CPQ, Carboxypeptidase Q in Equus caballus

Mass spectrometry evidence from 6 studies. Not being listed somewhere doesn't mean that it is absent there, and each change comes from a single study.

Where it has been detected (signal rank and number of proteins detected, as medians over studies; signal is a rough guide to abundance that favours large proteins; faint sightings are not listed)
  articular cartilage — rank 1200 of 3000 (1 study)
  common digital extensor tendon — rank 1400 of 3800 (1 study)
  endometrium — rank 1100 of 2000 (1 study)
  myofibroblasts — rank 1500 of 3200 (1 study)
  superficial digital flexor tendon — rank 1900 of 4600 (1 study)
  deep digital flexor tendon — rank 1900 of 3900 (1 study)
  left atrium — rank 1600 of 2500 (1 study)
  right atrium — rank 2900 of 4800 (1 study)